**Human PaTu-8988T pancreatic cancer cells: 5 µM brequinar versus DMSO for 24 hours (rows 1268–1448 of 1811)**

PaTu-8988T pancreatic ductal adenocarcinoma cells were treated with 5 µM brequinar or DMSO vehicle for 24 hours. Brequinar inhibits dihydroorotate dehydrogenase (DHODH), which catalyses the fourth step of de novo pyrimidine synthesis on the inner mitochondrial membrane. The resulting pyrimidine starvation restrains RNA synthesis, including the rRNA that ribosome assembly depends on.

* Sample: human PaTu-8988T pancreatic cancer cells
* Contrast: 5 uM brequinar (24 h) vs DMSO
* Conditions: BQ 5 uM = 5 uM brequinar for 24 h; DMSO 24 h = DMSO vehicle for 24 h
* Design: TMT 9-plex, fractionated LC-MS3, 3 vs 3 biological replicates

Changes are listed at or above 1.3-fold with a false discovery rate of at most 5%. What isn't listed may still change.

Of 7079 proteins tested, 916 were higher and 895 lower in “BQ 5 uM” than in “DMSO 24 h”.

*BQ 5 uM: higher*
{"Symbol": "ATG2A", "Protein name": "Autophagy-related protein 2 homolog A", "Factor": "1.4x", "Replicates agreeing": "3/3", "q": "7e-06"}
{"Symbol": "RER1", "Protein name": "Protein RER1", "Factor": "1.4x", "Replicates agreeing": "3/3", "q": "1e-05"}
{"Symbol": "STS", "Protein name": "Steryl-sulfatase", "Factor": "1.4x", "Replicates agreeing": "3/3", "q": 0.0004}
{"Symbol": "TMEM192", "Protein name": "Transmembrane protein 192", "Factor": "1.4x", "Replicates agreeing": "3/3", "q": "2e-05"}
{"Symbol": "TRABD", "Protein name": "TraB domain-containing protein", "Factor": "1.4x", "Replicates agreeing": "3/3", "q": "1e-05"}
{"Symbol": "PSAP", "Protein name": "Prosaposin", "Factor": "1.4x", "Replicates agreeing": "3/3", "q": "2e-05"}
{"Symbol": "ACBD5", "Protein name": "Acyl-CoA-binding domain-containing protein 5", "Factor": "1.4x", "Replicates agreeing": "3/3", "q": "8e-06"}
{"Symbol": "PPOX", "Protein name": "Protoporphyrinogen oxidase", "Factor": "1.4x", "Replicates agreeing": "3/3", "q": "7e-05"}
{"Symbol": "DECR1", "Protein name": "2,4-dienoyl-CoA reductase [(3E)-enoyl-CoA-producing], mitochondrial", "Factor": "1.4x", "Replicates agreeing": "3/3", "q": "9e-06"}
{"Symbol": "PRKCSH", "Protein name": "K7ELL7_HUMAN Glucosidase 2 subunit beta", "Factor": "1.4x", "Replicates agreeing": "3/3", "q": "5e-05"}
{"Symbol": "FLAD1", "Protein name": "FAD synthase", "Factor": "1.4x", "Replicates agreeing": "3/3", "q": "7e-06"}
{"Symbol": "OTUD5", "Protein name": "OTU domain-containing protein 5", "Factor": "1.4x", "Replicates agreeing": "3/3", "q": "6e-06"}
{"Symbol": "ZNFX1", "Protein name": "NFX1-type zinc finger-containing protein 1", "Factor": "1.4x", "Replicates agreeing": "3/3", "q": "5e-06"}
{"Symbol": "CLPP", "Protein name": "ATP-dependent Clp protease proteolytic subunit, mitochondrial", "Factor": "1.4x", "Replicates agreeing": "3/3", "q": 0.0001}
{"Symbol": "ABHD11", "Protein name": "sn-1-specific diacylglycerol lipase ABHD11", "Factor": "1.4x", "Replicates agreeing": "3/3", "q": "4e-05"}
{"Symbol": "MTCH1", "Protein name": "Mitochondrial carrier homolog 1", "Factor": "1.4x", "Replicates agreeing": "3/3", "q": "2e-05"}
{"Symbol": "NXT1", "Protein name": "NTF2-related export protein 1", "Factor": "1.4x", "Replicates agreeing": "3/3", "q": 0.0001}
{"Symbol": "C15orf40", "Protein name": "UPF0235 protein C15orf40", "Factor": "1.4x", "Replicates agreeing": "3/3", "q": "6e-05"}
{"Symbol": "PREB", "Protein name": "Guanine nucleotide-exchange factor SEC12", "Factor": "1.4x", "Replicates agreeing": "3/3", "q": "3e-05"}
{"Symbol": "NDUFS4", "Protein name": "NADH dehydrogenase [ubiquinone] iron-sulfur protein 4, mitochondrial", "Factor": "1.4x", "Replicates agreeing": "3/3", "q": 0.0003}
{"Symbol": "GUK1", "Protein name": "Guanylate kinase", "Factor": "1.4x", "Replicates agreeing": "3/3", "q": "6e-05"}
{"Symbol": "POM121", "Protein name": "Nuclear envelope pore membrane protein POM 121", "Factor": "1.4x", "Replicates agreeing": "3/3", "q": "1e-05"}
{"Symbol": "C8orf82", "Protein name": "UPF0598 protein C8orf82", "Factor": "1.4x", "Replicates agreeing": "3/3", "q": "3e-05"}
{"Symbol": "SCARB1", "Protein name": "Scavenger receptor class B member 1", "Factor": "1.4x", "Replicates agreeing": "3/3", "q": "2e-05"}
{"Symbol": "SGSM3", "Protein name": "Small G protein signaling modulator 3", "Factor": "1.4x", "Replicates agreeing": "3/3", "q": 0.0004}
{"Symbol": "SLC12A2", "Protein name": "Solute carrier family 12 member 2", "Factor": "1.4x", "Replicates agreeing": "3/3", "q": "6e-06"}
{"Symbol": "MAGT1", "Protein name": "Dolichyl-diphosphooligosaccharide--protein glycosyltransferase subunit MAGT1", "Factor": "1.4x", "Replicates agreeing": "3/3", "q": "7e-06"}
{"Symbol": "RGS19", "Protein name": "Regulator of G-protein signaling 19", "Factor": "1.4x", "Replicates agreeing": "3/3", "q": 0.0008}
{"Symbol": "TECR", "Protein name": "Very-long-chain enoyl-CoA reductase", "Factor": "1.4x", "Replicates agreeing": "3/3", "q": "7e-05"}
{"Symbol": "PIP4K2C", "Protein name": "Phosphatidylinositol 5-phosphate 4-kinase type-2 gamma", "Factor": "1.4x", "Replicates agreeing": "3/3", "q": "6e-06"}
{"Symbol": "PPP1R12C", "Protein name": "Protein phosphatase 1 regulatory subunit 12C", "Factor": "1.4x", "Replicates agreeing": "3/3", "q": "5e-06"}
{"Symbol": "LMAN2", "Protein name": "Vesicular integral-membrane protein VIP36", "Factor": "1.4x", "Replicates agreeing": "3/3", "q": 0.0002}
{"Symbol": "MMGT1", "Protein name": "ER membrane protein complex subunit 5", "Factor": "1.4x", "Replicates agreeing": "3/3", "q": 0.0001}
{"Symbol": "MPC2", "Protein name": "Mitochondrial pyruvate carrier 2", "Factor": "1.4x", "Replicates agreeing": "3/3", "q": 0.0001}
{"Symbol": "BRPF1", "Protein name": "Peregrin", "Factor": "1.4x", "Replicates agreeing": "3/3", "q": "4e-05"}
{"Symbol": "ALDH5A1", "Protein name": "Succinate-semialdehyde dehydrogenase, mitochondrial", "Factor": "1.4x", "Replicates agreeing": "3/3", "q": "9e-05"}
{"Symbol": "ATP5F1E", "Protein name": "ATP synthase F(1) complex subunit epsilon, mitochondrial", "Factor": "1.4x", "Replicates agreeing": "3/3", "q": "2e-05"}
{"Symbol": "ABHD10", "Protein name": "Palmitoyl-protein thioesterase ABHD10, mitochondrial", "Factor": "1.4x", "Replicates agreeing": "3/3", "q": "1e-05"}
{"Symbol": "PTPRF", "Protein name": "Receptor-type tyrosine-protein phosphatase F", "Factor": "1.4x", "Replicates agreeing": "3/3", "q": "7e-06"}
{"Symbol": "ASAH1", "Protein name": "Acid ceramidase", "Factor": "1.4x", "Replicates agreeing": "3/3", "q": "9e-05"}
{"Symbol": "STUB1", "Protein name": "E3 ubiquitin-protein ligase CHIP", "Factor": "1.4x", "Replicates agreeing": "3/3", "q": "1e-05"}
{"Symbol": "SUCLG1", "Protein name": "Succinate--CoA ligase [ADP/GDP-forming] subunit alpha, mitochondrial", "Factor": "1.4x", "Replicates agreeing": "3/3", "q": "2e-05"}
{"Symbol": "ACADSB", "Protein name": "Short/branched chain specific acyl-CoA dehydrogenase, mitochondrial", "Factor": "1.4x", "Replicates agreeing": "3/3", "q": "2e-05"}
{"Symbol": "SLX4", "Protein name": "Structure-specific endonuclease subunit SLX4", "Factor": "1.4x", "Replicates agreeing": "3/3", "q": 0.0005}
{"Symbol": "TSPO", "Protein name": "Translocator protein", "Factor": "1.4x", "Replicates agreeing": "3/3", "q": 0.0001}
{"Symbol": "BORCS6", "Protein name": "BLOC-1-related complex subunit 6", "Factor": "1.4x", "Replicates agreeing": "3/3", "q": "4e-05"}
{"Symbol": "CYB5R1", "Protein name": "NADH-cytochrome b5 reductase 1", "Factor": "1.4x", "Replicates agreeing": "3/3", "q": "6e-06"}
{"Symbol": "DPY19L3", "Protein name": "Protein C-mannosyl-transferase DPY19L3", "Factor": "1.4x", "Replicates agreeing": "3/3", "q": "4e-05"}
{"Symbol": "PLCD3", "Protein name": "1-phosphatidylinositol 4,5-bisphosphate phosphodiesterase delta-3", "Factor": "1.4x", "Replicates agreeing": "3/3", "q": 0.001}
{"Symbol": "JAM3", "Protein name": "Junctional adhesion molecule C", "Factor": "1.4x", "Replicates agreeing": "3/3", "q": 0.002}
{"Symbol": "FBXW5", "Protein name": "F-box/WD repeat-containing protein 5", "Factor": "1.4x", "Replicates agreeing": "3/3", "q": 0.002}
{"Symbol": "HMGA1", "Protein name": "High mobility group protein HMG-I/HMG-Y", "Factor": "1.4x", "Replicates agreeing": "3/3", "q": "2e-05"}
{"Symbol": "SETD1A", "Protein name": "Histone-lysine N-methyltransferase SETD1A", "Factor": "1.4x", "Replicates agreeing": "3/3", "q": "6e-06"}
{"Symbol": "TMEM245", "Protein name": "Transmembrane protein 245", "Factor": "1.4x", "Replicates agreeing": "3/3", "q": 0.0004}
{"Symbol": "CBX1", "Protein name": "Chromobox protein homolog 1", "Factor": "1.4x", "Replicates agreeing": "3/3", "q": "6e-06"}
{"Symbol": "RPN2", "Protein name": "Dolichyl-diphosphooligosaccharide--protein glycosyltransferase subunit 2", "Factor": "1.4x", "Replicates agreeing": "3/3", "q": "2e-05"}
{"Symbol": "MTRF1L", "Protein name": "Peptide chain release factor 1-like, mitochondrial", "Factor": "1.4x", "Replicates agreeing": "3/3", "q": "1e-05"}
{"Symbol": "PKMYT1", "Protein name": "Membrane-associated tyrosine- and threonine-specific cdc2-inhibitory kinase", "Factor": "1.4x", "Replicates agreeing": "3/3", "q": "6e-05"}
{"Symbol": "ACADM", "Protein name": "Medium-chain specific acyl-CoA dehydrogenase, mitochondrial", "Factor": "1.4x", "Replicates agreeing": "3/3", "q": "4e-05"}
{"Symbol": "MGAT1", "Protein name": "Alpha-1,3-mannosyl-glycoprotein 2-beta-N-acetylglucosaminyltransferase", "Factor": "1.4x", "Replicates agreeing": "3/3", "q": "2e-05"}
{"Symbol": "COX6B1", "Protein name": "Cytochrome c oxidase subunit 6B1", "Factor": "1.4x", "Replicates agreeing": "3/3", "q": 0.0002}
{"Symbol": "HSPE1", "Protein name": "10 kDa heat shock protein, mitochondrial", "Factor": "1.4x", "Replicates agreeing": "3/3", "q": 0.0009}
{"Symbol": "RECK", "Protein name": "Reversion-inducing cysteine-rich protein with Kazal motifs", "Factor": "1.4x", "Replicates agreeing": "3/3", "q": "2e-05"}
{"Symbol": "SLC9A7", "Protein name": "Sodium/hydrogen exchanger 7", "Factor": "1.4x", "Replicates agreeing": "3/3", "q": "4e-05"}
{"Symbol": "MRPS25", "Protein name": "Small ribosomal subunit protein mS25", "Factor": "1.4x", "Replicates agreeing": "3/3", "q": "1e-05"}
{"Symbol": "PDIA3", "Protein name": "Protein disulfide-isomerase A3", "Factor": "1.4x", "Replicates agreeing": "3/3", "q": "1e-05"}
{"Symbol": "THAP11", "Protein name": "THAP domain-containing protein 11", "Factor": "1.4x", "Replicates agreeing": "3/3", "q": 0.0007}
{"Symbol": "EPHA2", "Protein name": "Ephrin type-A receptor 2", "Factor": "1.4x", "Replicates agreeing": "3/3", "q": "3e-05"}
{"Symbol": "SCPEP1", "Protein name": "Retinoid-inducible serine carboxypeptidase", "Factor": "1.4x", "Replicates agreeing": "3/3", "q": "8e-06"}
{"Symbol": "UBE2S", "Protein name": "Ubiquitin-conjugating enzyme E2 S", "Factor": "1.4x", "Replicates agreeing": "3/3", "q": "8e-05"}
{"Symbol": "CCDC127", "Protein name": "Coiled-coil domain-containing protein 127", "Factor": "1.4x", "Replicates agreeing": "3/3", "q": "2e-05"}
{"Symbol": "CARS2", "Protein name": "Probable cysteine--tRNA ligase, mitochondrial", "Factor": "1.4x", "Replicates agreeing": "3/3", "q": "2e-05"}
{"Symbol": "CDCA8", "Protein name": "Borealin", "Factor": "1.3x", "Replicates agreeing": "3/3", "q": "4e-05"}
{"Symbol": "OXCT1", "Protein name": "Succinyl-CoA:3-ketoacid coenzyme A transferase 1, mitochondrial", "Factor": "1.3x", "Replicates agreeing": "3/3", "q": "9e-05"}
{"Symbol": "NLRX1", "Protein name": "NLR family member X1", "Factor": "1.3x", "Replicates agreeing": "3/3", "q": "1e-05"}
{"Symbol": "LMNB2", "Protein name": "J9JID7_HUMAN Lamin B2, isoform CRA_a", "Factor": "1.3x", "Replicates agreeing": "3/3", "q": "4e-05"}
{"Symbol": "HSDL2", "Protein name": "Hydroxysteroid dehydrogenase-like protein 2", "Factor": "1.3x", "Replicates agreeing": "3/3", "q": "4e-05"}
{"Symbol": "ATP6AP2", "Protein name": "Renin receptor", "Factor": "1.3x", "Replicates agreeing": "3/3", "q": "2e-05"}
{"Symbol": "FARP1", "Protein name": "FERM, ARHGEF and pleckstrin domain-containing protein 1", "Factor": "1.3x", "Replicates agreeing": "3/3", "q": "7e-06"}
{"Symbol": "LNPK", "Protein name": "Endoplasmic reticulum junction formation protein lunapark", "Factor": "1.3x", "Replicates agreeing": "3/3", "q": "2e-05"}
{"Symbol": "PLXNB2", "Protein name": "Plexin-B2", "Factor": "1.3x", "Replicates agreeing": "3/3", "q": "1e-05"}
{"Symbol": "NDUFC1", "Protein name": "NADH dehydrogenase [ubiquinone] 1 subunit C1, mitochondrial", "Factor": "1.3x", "Replicates agreeing": "3/3", "q": 0.0002}
{"Symbol": "SIRT3", "Protein name": "NAD-dependent protein deacetylase sirtuin-3, mitochondrial", "Factor": "1.3x", "Replicates agreeing": "3/3", "q": "4e-05"}
{"Symbol": "H1-10", "Protein name": "Histone H1.10", "Factor": "1.3x", "Replicates agreeing": "3/3", "q": "3e-05"}
{"Symbol": "GCHFR", "Protein name": "GTP cyclohydrolase 1 feedback regulatory protein", "Factor": "1.3x", "Replicates agreeing": "3/3", "q": 0.003}
{"Symbol": "WFS1", "Protein name": "Wolframin", "Factor": "1.3x", "Replicates agreeing": "3/3", "q": "8e-05"}
{"Symbol": "SUMF1", "Protein name": "Formylglycine-generating enzyme", "Factor": "1.3x", "Replicates agreeing": "3/3", "q": "2e-05"}
{"Symbol": "PITPNM1", "Protein name": "Membrane-associated phosphatidylinositol transfer protein 1", "Factor": "1.3x", "Replicates agreeing": "3/3", "q": 0.0002}
{"Symbol": "PPIF", "Protein name": "Peptidyl-prolyl cis-trans isomerase F, mitochondrial", "Factor": "1.3x", "Replicates agreeing": "3/3", "q": 0.0002}
{"Symbol": "GPD2", "Protein name": "Glycerol-3-phosphate dehydrogenase, mitochondrial", "Factor": "1.3x", "Replicates agreeing": "3/3", "q": "1e-05"}
{"Symbol": "ACSS1", "Protein name": "Acetyl-coenzyme A synthetase 2-like, mitochondrial", "Factor": "1.3x", "Replicates agreeing": "3/3", "q": "4e-05"}

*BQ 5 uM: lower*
{"Symbol": "AMBRA1", "Description": "Activating molecule in BECN1-regulated autophagy protein 1", "Factor": "1.4x", "Replicates agreeing": "3/3", "q": "3e-06"}
{"Symbol": "TRDMT1", "Description": "tRNA (cytosine(38)-C(5))-methyltransferase", "Factor": "1.4x", "Replicates agreeing": "3/3", "q": 0.0006}
{"Symbol": "CEP192", "Description": "Centrosomal protein of 192 kDa", "Factor": "1.4x", "Replicates agreeing": "3/3", "q": "4e-06"}
{"Symbol": "TLK2", "Description": "Serine/threonine-protein kinase tousled-like 2", "Factor": "1.4x", "Replicates agreeing": "3/3", "q": "2e-06"}
{"Symbol": "NKRF", "Description": "NF-kappa-B-repressing factor", "Factor": "1.4x", "Replicates agreeing": "3/3", "q": "6e-06"}
{"Symbol": "IFT52", "Description": "Intraflagellar transport protein 52 homolog", "Factor": "1.4x", "Replicates agreeing": "3/3", "q": 0.0001}
{"Symbol": "CHM", "Description": "Rab proteins geranylgeranyltransferase component A 1", "Factor": "1.4x", "Replicates agreeing": "3/3", "q": "8e-06"}
{"Symbol": "N4BP2", "Description": "NEDD4-binding protein 2", "Factor": "1.4x", "Replicates agreeing": "3/3", "q": "9e-06"}
{"Symbol": "LARP1B", "Description": "La-related protein 1B", "Factor": "1.4x", "Replicates agreeing": "3/3", "q": "2e-05"}
{"Symbol": "GJA1", "Description": "Gap junction alpha-1 protein", "Factor": "1.4x", "Replicates agreeing": "3/3", "q": "1e-05"}
{"Symbol": "RGPD5", "Description": "RANBP2-like and GRIP domain-containing protein 5/6", "Factor": "1.4x", "Replicates agreeing": "3/3", "q": "7e-06"}
{"Symbol": "TRMT12", "Description": "tRNA wybutosine-synthesizing protein 2 homolog", "Factor": "1.4x", "Replicates agreeing": "3/3", "q": "9e-05"}
{"Symbol": "SLF2", "Description": "SMC5-SMC6 complex localization factor protein 2", "Factor": "1.4x", "Replicates agreeing": "3/3", "q": 0.0003}
{"Symbol": "ANKRD16", "Description": "Ankyrin repeat domain-containing protein 16", "Factor": "1.4x", "Replicates agreeing": "3/3", "q": "3e-05"}
{"Symbol": "SMNDC1", "Description": "Survival of motor neuron-related-splicing factor 30", "Factor": "1.4x", "Replicates agreeing": "3/3", "q": "5e-06"}
{"Symbol": "RPL17", "Description": "Large ribosomal subunit protein uL22", "Factor": "1.4x", "Replicates agreeing": "3/3", "q": 0.0008}
{"Symbol": "MB21D2", "Description": "Nucleotidyltransferase MB21D2", "Factor": "1.4x", "Replicates agreeing": "3/3", "q": "3e-05"}
{"Symbol": "DPH6", "Description": "Diphthine--ammonia ligase", "Factor": "1.4x", "Replicates agreeing": "3/3", "q": "4e-05"}
{"Symbol": "PATZ1", "Description": "POZ-, AT hook-, and zinc finger-containing protein 1", "Factor": "1.4x", "Replicates agreeing": "3/3", "q": 0.001}
{"Symbol": "RAB3GAP1", "Description": "Rab3 GTPase-activating protein catalytic subunit", "Factor": "1.4x", "Replicates agreeing": "3/3", "q": "1e-05"}
{"Symbol": "RPS26", "Description": "Small ribosomal subunit protein eS26", "Factor": "1.4x", "Replicates agreeing": "3/3", "q": 0.0001}
{"Symbol": "ARHGEF7", "Description": "Rho guanine nucleotide exchange factor 7", "Factor": "1.4x", "Replicates agreeing": "3/3", "q": "6e-06"}
{"Symbol": "SESTD1", "Description": "SEC14 domain and spectrin repeat-containing protein 1", "Factor": "1.4x", "Replicates agreeing": "3/3", "q": 0.0001}
{"Symbol": "NGLY1", "Description": "Peptide-N(4)-(N-acetyl-beta-glucosaminyl)asparagine amidase", "Factor": "1.4x", "Replicates agreeing": "3/3", "q": "7e-06"}
{"Symbol": "PICK1", "Description": "PRKCA-binding protein", "Factor": "1.4x", "Replicates agreeing": "3/3", "q": "6e-06"}
{"Symbol": "AK6", "Description": "Adenylate kinase isoenzyme 6", "Factor": "1.4x", "Replicates agreeing": "3/3", "q": 0.002}
{"Symbol": "PPP6R3", "Description": "Serine/threonine-protein phosphatase 6 regulatory subunit 3", "Factor": "1.4x", "Replicates agreeing": "3/3", "q": "5e-06"}
{"Symbol": "TXNDC15", "Description": "Thioredoxin domain-containing protein 15", "Factor": "1.4x", "Replicates agreeing": "3/3", "q": 0.001}
{"Symbol": "DIP2B", "Description": "Disco-interacting protein 2 homolog B", "Factor": "1.4x", "Replicates agreeing": "3/3", "q": "5e-06"}
{"Symbol": "TSPYL4", "Description": "Testis-specific Y-encoded-like protein 4", "Factor": "1.4x", "Replicates agreeing": "3/3", "q": 0.0001}
{"Symbol": "ACTR8", "Description": "Actin-related protein 8", "Factor": "1.4x", "Replicates agreeing": "3/3", "q": "3e-06"}
{"Symbol": "RAB11FIP2", "Description": "Rab11 family-interacting protein 2", "Factor": "1.4x", "Replicates agreeing": "3/3", "q": 0.0001}
{"Symbol": "MAML1", "Description": "Mastermind-like protein 1", "Factor": "1.4x", "Replicates agreeing": "3/3", "q": "4e-05"}
{"Symbol": "ARRDC1", "Description": "Arrestin domain-containing protein 1", "Factor": "1.4x", "Replicates agreeing": "3/3", "q": "8e-06"}
{"Symbol": "TSPAN9", "Description": "Tetraspanin-9", "Factor": "1.4x", "Replicates agreeing": "3/3", "q": 0.003}
{"Symbol": "FASTKD2", "Description": "FAST kinase domain-containing protein 2, mitochondrial", "Factor": "1.4x", "Replicates agreeing": "3/3", "q": "3e-05"}
{"Symbol": "BIN3", "Description": "Bridging integrator 3", "Factor": "1.4x", "Replicates agreeing": "3/3", "q": "3e-05"}
{"Symbol": "TXNDC9", "Description": "Thioredoxin domain-containing protein 9", "Factor": "1.4x", "Replicates agreeing": "3/3", "q": "5e-06"}
{"Symbol": "THUMPD3", "Description": "tRNA (guanine(6)-N(2))-methyltransferase THUMP3", "Factor": "1.4x", "Replicates agreeing": "3/3", "q": "1e-05"}
{"Symbol": "SETDB1", "Description": "Histone-lysine N-methyltransferase SETDB1", "Factor": "1.4x", "Replicates agreeing": "3/3", "q": "3e-06"}
{"Symbol": "DENND6A", "Description": "Protein DENND6A", "Factor": "1.4x", "Replicates agreeing": "3/3", "q": "9e-05"}
{"Symbol": "PIK3C3", "Description": "Phosphatidylinositol 3-kinase catalytic subunit type 3", "Factor": "1.4x", "Replicates agreeing": "3/3", "q": "5e-06"}
{"Symbol": "RPL18A", "Description": "Large ribosomal subunit protein eL20", "Factor": "1.4x", "Replicates agreeing": "3/3", "q": 0.006}
{"Symbol": "NSMCE2", "Description": "E3 SUMO-protein ligase NSE2", "Factor": "1.4x", "Replicates agreeing": "3/3", "q": "9e-05"}
{"Symbol": "SOS1", "Description": "Son of sevenless homolog 1", "Factor": "1.4x", "Replicates agreeing": "3/3", "q": "5e-06"}
{"Symbol": "ATXN3", "Description": "Ataxin-3", "Factor": "1.4x", "Replicates agreeing": "3/3", "q": "4e-05"}
{"Symbol": "USP54", "Description": "Ubiquitin carboxyl-terminal hydrolase 54", "Factor": "1.4x", "Replicates agreeing": "3/3", "q": "9e-05"}
{"Symbol": "LIMD1", "Description": "LIM domain-containing protein 1", "Factor": "1.4x", "Replicates agreeing": "3/3", "q": "9e-06"}
{"Symbol": "LTN1", "Description": "E3 ubiquitin-protein ligase listerin", "Factor": "1.4x", "Replicates agreeing": "3/3", "q": "5e-06"}
{"Symbol": "SMG6", "Description": "Telomerase-binding protein EST1A", "Factor": "1.4x", "Replicates agreeing": "3/3", "q": 0.0002}
{"Symbol": "RAD51AP1", "Description": "RAD51-associated protein 1", "Factor": "1.4x", "Replicates agreeing": "3/3", "q": "8e-06"}
{"Symbol": "DNMBP", "Description": "Dynamin-binding protein", "Factor": "1.4x", "Replicates agreeing": "3/3", "q": "6e-06"}
{"Symbol": "PWWP3A", "Description": "PWWP domain-containing DNA repair factor 3A", "Factor": "1.4x", "Replicates agreeing": "3/3", "q": 0.0001}
{"Symbol": "BICD1", "Description": "Protein bicaudal D homolog 1", "Factor": "1.4x", "Replicates agreeing": "3/3", "q": "7e-06"}
{"Symbol": "DDX55", "Description": "ATP-dependent RNA helicase DDX55", "Factor": "1.4x", "Replicates agreeing": "3/3", "q": "1e-05"}
{"Symbol": "PARD3", "Description": "Partitioning defective 3 homolog", "Factor": "1.4x", "Replicates agreeing": "3/3", "q": "2e-05"}
{"Symbol": "RAD51C", "Description": "DNA repair protein RAD51 homolog 3", "Factor": "1.4x", "Replicates agreeing": "3/3", "q": "8e-05"}
{"Symbol": "AARS1", "Description": "Alanine--tRNA ligase, cytoplasmic", "Factor": "1.4x", "Replicates agreeing": "3/3", "q": 0.0004}
{"Symbol": "COP1", "Description": "E3 ubiquitin-protein ligase COP1", "Factor": "1.4x", "Replicates agreeing": "3/3", "q": "5e-05"}
{"Symbol": "RXRB", "Description": "Retinoic acid receptor RXR-beta", "Factor": "1.4x", "Replicates agreeing": "3/3", "q": "2e-05"}
{"Symbol": "FAIM", "Description": "Fas apoptotic inhibitory molecule 1", "Factor": "1.4x", "Replicates agreeing": "3/3", "q": 0.0002}
{"Symbol": "DPH5", "Description": "Diphthine methyl ester synthase", "Factor": "1.4x", "Replicates agreeing": "3/3", "q": "3e-05"}
{"Symbol": "CDC40", "Description": "Pre-mRNA-processing factor 17", "Factor": "1.4x", "Replicates agreeing": "3/3", "q": "7e-06"}
{"Symbol": "GINS1", "Description": "DNA replication complex GINS protein PSF1", "Factor": "1.4x", "Replicates agreeing": "3/3", "q": "6e-06"}
{"Symbol": "RPL5", "Description": "Large ribosomal subunit protein uL18", "Factor": "1.4x", "Replicates agreeing": "3/3", "q": 0.001}
{"Symbol": "RPLP1", "Description": "Large ribosomal subunit protein P1", "Factor": "1.4x", "Replicates agreeing": "3/3", "q": 0.0005}
{"Symbol": "TXLNG", "Description": "Gamma-taxilin", "Factor": "1.4x", "Replicates agreeing": "3/3", "q": "2e-05"}
{"Symbol": "KIAA1671", "Description": "Uncharacterized protein KIAA1671", "Factor": "1.4x", "Replicates agreeing": "3/3", "q": "3e-05"}
{"Symbol": "RPL3", "Description": "Large ribosomal subunit protein uL3", "Factor": "1.4x", "Replicates agreeing": "3/3", "q": "9e-05"}
{"Symbol": "ZFAND5", "Description": "AN1-type zinc finger protein 5", "Factor": "1.4x", "Replicates agreeing": "3/3", "q": "2e-05"}
{"Symbol": "RPS23", "Description": "Small ribosomal subunit protein uS12", "Factor": "1.4x", "Replicates agreeing": "3/3", "q": "7e-05"}
{"Symbol": "HAUS6", "Description": "HAUS augmin-like complex subunit 6", "Factor": "1.4x", "Replicates agreeing": "3/3", "q": "6e-06"}
{"Symbol": "WDR59", "Description": "GATOR2 complex protein WDR59", "Factor": "1.4x", "Replicates agreeing": "3/3", "q": "3e-05"}
{"Symbol": "NPHP3", "Description": "Nephrocystin-3", "Factor": "1.4x", "Replicates agreeing": "3/3", "q": "2e-05"}
{"Symbol": "CNOT2", "Description": "CCR4-NOT transcription complex subunit 2", "Factor": "1.4x", "Replicates agreeing": "3/3", "q": "5e-06"}
{"Symbol": "COQ10B", "Description": "Coenzyme Q-binding protein COQ10 homolog B, mitochondrial", "Factor": "1.4x", "Replicates agreeing": "3/3", "q": 0.0002}
{"Symbol": "FEM1B", "Description": "Protein fem-1 homolog B", "Factor": "1.4x", "Replicates agreeing": "3/3", "q": 0.0004}
{"Symbol": "TASOR2", "Description": "Protein TASOR 2", "Factor": "1.4x", "Replicates agreeing": "3/3", "q": "4e-05"}
{"Symbol": "GCNT2", "Description": "N-acetyllactosaminide beta-1,6-N-acetylglucosaminyl-transferase", "Factor": "1.4x", "Replicates agreeing": "3/3", "q": "4e-05"}
{"Symbol": "RPS16", "Description": "Small ribosomal subunit protein uS9", "Factor": "1.4x", "Replicates agreeing": "3/3", "q": 0.0003}
{"Symbol": "NR2C2", "Description": "Nuclear receptor subfamily 2 group C member 2", "Factor": "1.4x", "Replicates agreeing": "3/3", "q": "2e-05"}
{"Symbol": "TRIML2", "Description": "Probable E3 ubiquitin-protein ligase TRIML2", "Factor": "1.4x", "Replicates agreeing": "3/3", "q": 0.0002}
{"Symbol": "DONSON", "Description": "Protein downstream neighbor of Son", "Factor": "1.4x", "Replicates agreeing": "3/3", "q": "2e-05"}
{"Symbol": "DLGAP5", "Description": "Disks large-associated protein 5", "Factor": "1.4x", "Replicates agreeing": "3/3", "q": "1e-05"}
{"Symbol": "MTMR6", "Description": "Phosphatidylinositol-3,5-bisphosphate 3-phosphatase MTMR6", "Factor": "1.4x", "Replicates agreeing": "3/3", "q": "7e-06"}
{"Symbol": "FBXO4", "Description": "F-box only protein 4", "Factor": "1.4x", "Replicates agreeing": "3/3", "q": "4e-05"}
{"Symbol": "ZNF609", "Description": "Zinc finger protein 609", "Factor": "1.4x", "Replicates agreeing": "3/3", "q": "1e-05"}
{"Symbol": "ZNF827", "Description": "Zinc finger protein 827", "Factor": "1.4x", "Replicates agreeing": "3/3", "q": 0.0002}
{"Symbol": "VANGL1", "Description": "Vang-like protein 1", "Factor": "1.4x", "Replicates agreeing": "3/3", "q": 0.0001}
{"Symbol": "PAFAH1B1", "Description": "Platelet-activating factor acetylhydrolase IB subunit beta", "Factor": "1.4x", "Replicates agreeing": "3/3", "q": "2e-05"}